**LPC 18:4**

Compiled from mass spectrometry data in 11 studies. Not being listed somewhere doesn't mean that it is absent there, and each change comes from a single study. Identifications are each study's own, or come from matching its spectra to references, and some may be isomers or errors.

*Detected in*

- blood plasma (Mus musculus); 2 studies
- skeletal muscle (Danio rerio); 1 study
- MCF-7 cells (Homo sapiens); 1 study
- blood plasma (Homo sapiens); 1 study
- liver (Mus musculus); 1 study
- gill (Palaemon serratus); 1 study
- gonad (Palaemon serratus); 1 study
- hepatopancreas (Palaemon serratus); 1 study
- blood serum (Rattus norvegicus); 1 study

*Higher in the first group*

- pansteatitis vs healthy, in males, in adipose tissue of wild-caught male Mozambique tilapia from Loskop Dam: 5.7x (n=9)
- 8 days vs 0 days of storage, water control, in fruit of apricot cultivar Chuanzhihong stored at 25 °C: 2.7x (n=3)
- male vs female gonads, in gonads of adult male Palaemon serratus prawns vs gonads of adult female Palaemon serratus prawns: 13x (n=10)

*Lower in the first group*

- SCD inhibitor CAY10566 vs vehicle, both on low oleic acid diet, in blood plasma of B16F10 melanoma-bearing C57BL/6 mice: 5.1x (n=6)